Pebp1, LP12095p in Drosophila melanogaster

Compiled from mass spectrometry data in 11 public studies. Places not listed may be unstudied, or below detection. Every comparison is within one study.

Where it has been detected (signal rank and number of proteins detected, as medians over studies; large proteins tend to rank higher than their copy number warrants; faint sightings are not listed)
- midgut [rank 13 of 1400 (3 studies, 2 to 170)]
- larva [rank 130 of 5100 (2 studies, 41 to 210)]
- prepupa [rank 530 of 6900 (1 study)]
- whole body [rank 480 of 3100 (3 studies, 200 to 550)]
- male accessory gland [rank 810 of 1600 (1 study)]

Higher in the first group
- heterozygous dilp1 mutation vs mtDNA mutator alone [whole third instar Drosophila melanogaster larvae]: 1.6-fold (n=4)
- germ-free vs conventionally reared [whole Drosophila melanogaster flies]: 1.8-fold (n=3)

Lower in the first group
- P. entomophila infection (16 h) vs uninfected [dissected guts of adult male Drosophila melanogaster]: 1.6-fold (n=5)
- P. entomophila infection (16 h) vs uninfected [dissected guts of adult female Drosophila melanogaster]: 3-fold (n=5)
- lgl mutant vs wild type, at 6 h [intestines of adult Drosophila melanogaster]: 3-fold (n=3)
- POLγ exonuclease-deficient mtDNA mutator vs tamas wild-type control [whole third instar Drosophila melanogaster larvae]: 1.7-fold (n=4)